## Gallus gallus P09653 – Tubulin beta-5 chain

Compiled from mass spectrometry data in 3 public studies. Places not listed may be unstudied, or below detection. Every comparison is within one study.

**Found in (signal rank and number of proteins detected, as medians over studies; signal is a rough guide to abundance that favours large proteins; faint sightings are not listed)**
- midbrain [#130 of 5800 (1 study)]
- DF-1 cells [#150 of 2800 (1 study)]
- DF-1 cells (Gallus gallus with Infectious bursal disease virus) [#150 of 2900 (1 study)]

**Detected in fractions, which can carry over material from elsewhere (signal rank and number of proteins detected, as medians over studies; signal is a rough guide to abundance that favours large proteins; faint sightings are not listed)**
- pectoralis major muscle, sarcoplasmic reticulum [#500 of 1700 (1 study)]